CDH2 – Cadherin-2, Sus scrofa [F1SAM3]

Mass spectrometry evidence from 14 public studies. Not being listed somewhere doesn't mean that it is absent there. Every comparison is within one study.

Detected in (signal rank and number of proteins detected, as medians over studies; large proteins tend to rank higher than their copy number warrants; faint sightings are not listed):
anterior pituitary cells  rank 330 of 6400 (1 study)
heart  rank 190 of 1400 (1 study)
cerebrospinal fluid  rank 160 of 740 (1 study)
left ventricle  rank 440 of 5000 (1 study)
right ventricle  rank 480 of 5000 (1 study)
left atrium  rank 570 of 5200 (1 study)
heart left ventricle  rank 390 of 2400 (2 studies, 350 to 430)
pituitary gland  rank 720 of 6400 (1 study)
right atrium  rank 660 of 5200 (1 study)
heart  rank 510 of 2400 (1 study)
kidney  rank 760 of 3300 (1 study)
granulosa cells  rank 1000 of 3700 (2 studies, 620 to 1400)
caudate nucleus  rank 1400 of 5100 (1 study)
blood plasma  rank 630 of 1000 (1 study)
cerebral cortex  rank 1500 of 4600 (1 study)
liver  rank 2400 of 5600 (1 study)

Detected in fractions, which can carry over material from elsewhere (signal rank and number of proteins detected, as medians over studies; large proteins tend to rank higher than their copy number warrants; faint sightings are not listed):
heart, extracellular matrix  rank 110 of 530 (1 study)